# Saccharomyces cerevisiae YKR078W (Uncharacterized protein YKR078W)

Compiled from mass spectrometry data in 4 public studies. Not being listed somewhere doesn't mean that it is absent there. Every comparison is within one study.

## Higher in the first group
exponentially growing Saccharomyces cerevisiae W303 cells in YEPD medium at 25 °C; ubc4 deletion vs wild type: 1.3x (n=3)

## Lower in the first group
Saccharomyces cerevisiae chemostat cultures at dilution rate 0.2 per hour; nitrogen limitation (C/N 30) vs carbon limitation: 1.4x (n=2)
Saccharomyces cerevisiae chemostat cultures at dilution rate 0.2 per hour; nitrogen limitation (C/N 50) vs carbon limitation: 1.4x (n=2)
Saccharomyces cerevisiae BY4741 cells; 2 h glycerol at 37°C vs glucose, wild type: 1.8x (n=4)

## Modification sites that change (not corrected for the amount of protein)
S95 phosphorylation (P36158): Saccharomyces cerevisiae wild-type cells grown in synthetic dextrose complete medium; nitrogen starvation vs exponential growth, wild type: 1.6x lower (n=6)